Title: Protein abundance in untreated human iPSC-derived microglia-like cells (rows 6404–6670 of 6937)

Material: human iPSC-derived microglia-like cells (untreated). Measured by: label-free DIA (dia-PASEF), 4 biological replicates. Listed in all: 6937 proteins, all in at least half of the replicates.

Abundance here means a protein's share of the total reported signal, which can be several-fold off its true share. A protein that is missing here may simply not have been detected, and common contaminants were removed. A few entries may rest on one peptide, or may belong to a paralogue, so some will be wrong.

gene	protein name	amount (ppm)
TSR3	18S rRNA aminocarboxypropyltransferase	4
TNIK	TRAF2 and NCK-interacting protein kinase	4
IBTK	Inhibitor of Bruton tyrosine kinase	4
ZRSR2P1/ZRSR2	U2 small nuclear ribonucleoprotein auxiliary factor 35 kDa subunit-related protein 1	4
ZNF511	Zinc finger protein 511	4
ABCA7	Phospholipid-transporting ATPase ABCA7	4
LYST	Lysosomal-trafficking regulator	4
ANKMY2	Ankyrin repeat and MYND domain-containing protein 2	3.9
EVI5	Ecotropic viral integration site 5 protein homolog	3.9
ATAD2	ATPase family AAA domain-containing protein 2	3.9
TTC9	Tetratricopeptide repeat protein 9A	3.9
TRIT1	tRNA dimethylallyltransferase	3.9
PIK3CA	Phosphatidylinositol 4,5-bisphosphate 3-kinase catalytic subunit alpha isoform	3.9
ARL14EP	ARL14 effector protein	3.9
TBPL1	TATA box-binding protein-like 1	3.9
PROS1	Vitamin K-dependent protein S	3.9
PLEKHB2	Pleckstrin homology domain-containing family B member 2	3.9
TFE3	Transcription factor E3	3.9
SERPING1	Plasma protease C1 inhibitor	3.9
CUL7	Cullin-7	3.9
IFIT5	Interferon-induced protein with tetratricopeptide repeats 5	3.9
IL2RG	Cytokine receptor common subunit gamma	3.9
INTS12	Integrator complex subunit 12	3.9
CASP10	Caspase-10	3.9
PHACTR2	Phosphatase and actin regulator 2	3.9
PPP2R1B	Serine/threonine-protein phosphatase 2A 65 kDa regulatory subunit A beta isoform	3.9
SLC20A2	Sodium-dependent phosphate transporter 2	3.8
MZT2B/MZT2A	Mitotic-spindle organizing protein 2B	3.8
RRAS2	Ras-related protein R-Ras2	3.8
CACTIN	Splicing factor Cactin	3.8
HIRIP3	HIRA-interacting protein 3	3.8
TYW1	S-adenosyl-L-methionine-dependent tRNA 4-demethylwyosine synthase TYW1	3.8
COP1	E3 ubiquitin-protein ligase COP1	3.8
CDC42BPA	Serine/threonine-protein kinase MRCK alpha	3.8
CFAP410	Cilia- and flagella-associated protein 410	3.8
KHDC4	KH homology domain-containing protein 4	3.8
USP9Y	Ubiquitin carboxyl-terminal hydrolase 9Y	3.8
MSL2	E3 ubiquitin-protein ligase MSL2	3.8
PPARD	Peroxisome proliferator-activated receptor delta	3.8
ADCK5	Uncharacterized aarF domain-containing protein kinase 5	3.8
NOMO3/NOMO2	BOS complex subunit NOMO3	3.8
ITSN1	Intersectin-1	3.8
TMTC3	Protein O-mannosyl-transferase TMTC3	3.8
DCUN1D3	DCN1-like protein 3	3.8
MCFD2	Multiple coagulation factor deficiency protein 2	3.8
SESN1	Sestrin-1	3.8
ATP8A1	Phospholipid-transporting ATPase IA	3.8
RABL2B	Rab-like protein 2B	3.8
FBH1	F-box DNA helicase 1	3.8
ARMC5	Armadillo repeat-containing protein 5	3.8
FBXO11	F-box only protein 11	3.8
MRTFA	Myocardin-related transcription factor A	3.7
DAPK3	Death-associated protein kinase 3	3.7
C1orf174	UPF0688 protein C1orf174	3.7
ZNF524	Zinc finger protein 524	3.7
BRPF3	Bromodomain and PHD finger-containing protein 3	3.7
ADGRE2	Adhesion G protein-coupled receptor E2	3.7
ZFC3H1	Zinc finger C3H1 domain-containing protein	3.7
AURKA	Aurora kinase A	3.7
RIMOC1	RAB7A-interacting MON1-CCZ1 complex subunit 1	3.7
TLR6	Toll-like receptor 6	3.7
KBTBD8	Kelch repeat and BTB domain-containing protein 8	3.7
ZNF428	Zinc finger protein 428	3.7
SPHK2	Sphingosine kinase 2	3.7
HDAC8	Histone deacetylase 8	3.7
ARID4A	AT-rich interactive domain-containing protein 4A	3.7
DHPS	Deoxyhypusine synthase	3.7
UCP2	Dicarboxylate carrier SLC25A8	3.7
PDK4	[Pyruvate dehydrogenase (acetyl-transferring)] kinase isozyme 4, mitochondrial	3.7
FAM114A1	Protein NOXP20	3.7
ARHGEF10L	Rho guanine nucleotide exchange factor 10-like protein	3.7
MBNL3	Muscleblind-like protein 3	3.7
TMEM41B	Transmembrane protein 41B	3.7
SUFU	Suppressor of fused homolog	3.7
PGAP6	Post-GPI attachment to proteins factor 6	3.7
GZF1	GDNF-inducible zinc finger protein 1	3.7
RSF1	Remodeling and spacing factor 1	3.7
CCNL2	Cyclin-L2	3.7
LOXL3	Lysyl oxidase homolog 3	3.6
RAD1	Cell cycle checkpoint protein RAD1	3.6
USP30	Ubiquitin carboxyl-terminal hydrolase 30	3.6
ZBTB46	Zinc finger and BTB domain-containing protein 46	3.6
ASGR2	Asialoglycoprotein receptor 2	3.6
C7orf25	UPF0415 protein C7orf25	3.6
COA5	Cytochrome c oxidase assembly factor 5	3.6
EEF1AKMT2	EEF1A lysine methyltransferase 2	3.6
AGRN	Agrin	3.6
HMGN2	Non-histone chromosomal protein HMG-17	3.6
RNF126	E3 ubiquitin-protein ligase RNF126	3.6
PRDM10	PR domain zinc finger protein 10	3.6
DCUN1D4	DCN1-like protein 4	3.6
C5orf22	UPF0489 protein C5orf22	3.6
KATNB1	Katanin p80 WD40 repeat-containing subunit B1	3.6
FNBP1L	Formin-binding protein 1-like	3.6
KLHDC2	Kelch domain-containing protein 2	3.6
ABHD5	1-acylglycerol-3-phosphate O-acyltransferase ABHD5	3.6
ZNF618	Zinc finger protein 618	3.6
ARL4C	ADP-ribosylation factor-like protein 4C	3.5
RIOK2	Serine/threonine-protein kinase RIO2	3.5
DENND2B	DENN domain-containing protein 2B	3.5
BAG3	BAG family molecular chaperone regulator 3	3.5
MPRIP	Myosin phosphatase Rho-interacting protein	3.5
TMEM186	Transmembrane protein 186	3.5
EVI5L	EVI5-like protein	3.5
FANCI	Fanconi anemia group I protein	3.5
DHX40	Probable ATP-dependent RNA helicase DHX40	3.5
TSPAN2	Tetraspanin-2	3.5
EZH2	Histone-lysine N-methyltransferase EZH2	3.5
SUPT3H	Transcription initiation protein SPT3 homolog	3.5
EDEM1	ER degradation-enhancing alpha-mannosidase-like protein 1	3.5
PTPRG	Receptor-type tyrosine-protein phosphatase gamma	3.5
NCOA7	Nuclear receptor coactivator 7	3.5
CTNNB1	Catenin beta-1	3.5
PHAX	Phosphorylated adapter RNA export protein	3.5
DEPTOR	DEP domain-containing mTOR-interacting protein	3.5
N4BP2	NEDD4-binding protein 2	3.5
RBBP6	E3 ubiquitin-protein ligase RBBP6	3.4
RYBP	RING1 and YY1-binding protein	3.4
GCFC2	Intron Large complex component GCFC2	3.4
HMGXB4	HMG domain-containing protein 4	3.4
ZBTB33	Transcriptional regulator Kaiso	3.4
NIN	Ninein	3.4
LLGL2	LLGL scribble cell polarity complex component 2	3.4
ALKBH7	Alpha-ketoglutarate-dependent dioxygenase alkB homolog 7, mitochondrial	3.4
EPM2A	Laforin	3.4
RAB28	Ras-related protein Rab-28	3.4
DENND2D	DENN domain-containing protein 2D	3.4
BCR	Breakpoint cluster region protein	3.4
CCDC186	Coiled-coil domain-containing protein 186	3.4
ENTPD6	Ectonucleoside triphosphate diphosphohydrolase 6	3.4
MED28	Mediator of RNA polymerase II transcription subunit 28	3.4
UBE2E2	Ubiquitin-conjugating enzyme E2 E2	3.4
ZFYVE19	Abscission/NoCut checkpoint regulator	3.4
FBXO28	F-box only protein 28	3.4
GBA2	Non-lysosomal glucosylceramidase	3.4
TESC	Calcineurin B homologous protein 3	3.4
TEC	Tyrosine-protein kinase Tec	3.4
TSEN34	tRNA-splicing endonuclease subunit Sen34	3.4
LDB1	LIM domain-binding protein 1	3.4
H2AC20/H2AC18	Histone H2A type 2-C	3.3
BLTP2	Bridge-like lipid transfer protein family member 2	3.3
UBQLN1	Ubiquilin-1	3.3
MAP4K5	Mitogen-activated protein kinase kinase kinase kinase 5	3.3
GAS2L1	GAS2-like protein 1	3.3
PSMG4	Proteasome assembly chaperone 4	3.3
ZDHHC4	Palmitoyltransferase ZDHHC4	3.3
TMEM50A	Transmembrane protein 50A	3.3
RLIG1	RNA ligase 1	3.3
TXNDC15	Thioredoxin domain-containing protein 15	3.3
PRIM2	DNA primase large subunit	3.3
TNFSF12	Tumor necrosis factor ligand superfamily member 12	3.3
NQO1	NAD(P)H dehydrogenase [quinone] 1	3.3
SELENOS	Selenoprotein S	3.3
RAD17	Cell cycle checkpoint protein RAD17	3.3
PPM1L	Protein phosphatase 1L	3.3
PLCG1	1-phosphatidylinositol 4,5-bisphosphate phosphodiesterase gamma-1	3.3
GANC	Neutral alpha-glucosidase C	3.3
EPHB2	Ephrin type-B receptor 2	3.3
WDR47	WD repeat-containing protein 47	3.3
SCAF1	Splicing factor, arginine/serine-rich 19	3.3
TTC13	Tetratricopeptide repeat protein 13	3.3
CRADD	Death domain-containing protein CRADD	3.3
GCC2	GRIP and coiled-coil domain-containing protein 2	3.3
MACC1	Metastasis-associated in colon cancer protein 1	3.3
VEZT	Vezatin	3.3
SERGEF	Secretion-regulating guanine nucleotide exchange factor	3.3
TP53INP2	Tumor protein p53-inducible nuclear protein 2	3.2
MIB1	E3 ubiquitin-protein ligase MIB1	3.2
MTFR1L	Mitochondrial fission regulator 1-like	3.2
ADAMTSL4	ADAMTS-like protein 4	3.2
GTPBP3	5-taurinomethyluridine-[tRNA] synthase subunit GTPB3, mitochondrial	3.2
AASDH	Beta-alanine-activating enzyme	3.2
L3MBTL3	Lethal(3)malignant brain tumor-like protein 3	3.2
HEXIM1	Protein HEXIM1	3.2
DLG1	Disks large homolog 1	3.2
CTC1	CST complex subunit CTC1	3.2
KLHL5	Kelch-like protein 5	3.2
GSTCD	Glutathione S-transferase C-terminal domain-containing protein	3.2
RAD54L2	Helicase ARIP4	3.2
NDE1	Nuclear distribution protein nudE homolog 1	3.2
RNASEH1	Ribonuclease H1	3.2
PHACTR4	Phosphatase and actin regulator 4	3.2
SLC10A7	Sodium/bile acid cotransporter 7	3.2
SMIM1	Small integral membrane protein 1	3.2
CLCN4	H(+)/Cl(-) exchange transporter 4	3.2
TANK	TRAF family member-associated NF-kappa-B activator	3.2
WASHC2C	WASH complex subunit 2C	3.2
PTP4A1	Protein tyrosine phosphatase type IVA 1	3.2
HYCC2	Hyccin 2	3.2
SPTBN2	Spectrin beta chain, non-erythrocytic 2	3.2
KLHDC3	Kelch domain-containing protein 3	3.2
AFTPH	Aftiphilin	3.2
TMEM62	Transmembrane protein 62	3.2
BTN3A3	Butyrophilin subfamily 3 member A3	3.2
SLC40A1	Ferroportin	3.2
KRI1	Protein KRI1 homolog	3.1
ZCCHC10	Zinc finger CCHC domain-containing protein 10	3.1
HK3	Hexokinase-3	3.1
REXO4	RNA exonuclease 4	3.1
GLT8D1	Glycosyltransferase 8 domain-containing protein 1	3.1
BRMS1L	Breast cancer metastasis-suppressor 1-like protein	3.1
FOLR1	Folate receptor alpha	3.1
TCF4	Transcription factor 4	3.1
ROBO1	Roundabout homolog 1	3.1
LIG1	DNA ligase 1	3.1
GATAD2A	Transcriptional repressor p66-alpha	3.1
MCRS1	Microspherule protein 1	3.1
SIPA1L3	Signal-induced proliferation-associated 1-like protein 3	3.1
ZNHIT1	Zinc finger HIT domain-containing protein 1	3.1
KIF11	Kinesin-like protein KIF11	3.1
NUDT15	Nucleotide triphosphate diphosphatase NUDT15	3.1
XPA	DNA repair protein complementing XP-A cells	3.1
SP3	Transcription factor Sp3	3.1
CCDC28A	Coiled-coil domain-containing protein 28A	3.1
HMG20B	SWI/SNF-related matrix-associated actin-dependent regulator of chromatin subfamily E member 1-related	3.1
UAP1	UDP-N-acetylhexosamine pyrophosphorylase	3.1
ABRACL	Costars family protein ABRACL	3.1
MBD3	Methyl-CpG-binding domain protein 3	3.1
RTL8C	Retrotransposon Gag-like protein 8C	3.1
NCBP2AS2	Protein NCBP2AS2	3.1
ZBTB40	Zinc finger and BTB domain-containing protein 40	3.1
TTI2	TELO2-interacting protein 2	3.1
FBXO33	F-box only protein 33	3.1
OGDHL	2-oxoglutarate dehydrogenase-like, mitochondrial	3.1
RBL2	Retinoblastoma-like protein 2	3
PCF11	Pre-mRNA cleavage complex 2 protein Pcf11	3
RCN2	Reticulocalbin-2	3
RSRC1	Serine/Arginine-related protein 53	3
HMGN5	High mobility group nucleosome-binding domain-containing protein 5	3
DENND11	DENN domain-containing protein 11	3
NPRL2	GATOR1 complex protein NPRL2	3
TOP3A	DNA topoisomerase 3-alpha	3
FBXW5	F-box/WD repeat-containing protein 5	3
APBA1	Amyloid-beta A4 precursor protein-binding family A member 1	3
TMEM259	Membralin	3
DTNA	Dystrobrevin alpha	3
KNTC1	Kinetochore-associated protein 1	3
DIP2A	Disco-interacting protein 2 homolog A	3
TRPC4AP	Short transient receptor potential channel 4-associated protein	3
BIRC2	Baculoviral IAP repeat-containing protein 2	3
BICRA	BRD4-interacting chromatin-remodeling complex-associated protein	3
TRPV4	Transient receptor potential cation channel subfamily V member 4	3
IRAK2	Interleukin-1 receptor-associated kinase-like 2	3
CLN3	Battenin	3
CLEC16A	Protein CLEC16A	3
PVR	Poliovirus receptor	2.9
CWF19L2	CWF19-like protein 2	2.9
HLA-F	HLA class I histocompatibility antigen, alpha chain F	2.9
ZNF512B	Zinc finger protein 512B	2.9
HOMER3	Homer protein homolog 3	2.9
SMIM26	Small integral membrane protein 26	2.9
RFXAP	Regulatory factor X-associated protein	2.9
NAT9	Alpha/beta-tubulin-N-acetyltransferase 9	2.9
FARP1	FERM, ARHGEF and pleckstrin domain-containing protein 1	2.9
CCNE1	G1/S-specific cyclin-E1	2.9
CPTP	Ceramide-1-phosphate transfer protein	2.9
SMIM8	Small integral membrane protein 8	2.9
ZBTB7A	Zinc finger and BTB domain-containing protein 7A	2.9
ZMAT3	Zinc finger matrin-type protein 3	2.9
KAT6A	Histone acetyltransferase KAT6A	2.9
SAAL1	Protein SAAL1	2.9
WDR83	WD repeat domain-containing protein 83	2.9
ZDHHC12	Palmitoyltransferase ZDHHC12	2.8
TNFRSF14	Tumor necrosis factor receptor superfamily member 14	2.8
C2CD2L	Phospholipid transfer protein C2CD2L	2.8
KAT8	Histone acetyltransferase KAT8	2.8
DVL3	Segment polarity protein dishevelled homolog DVL-3	2.8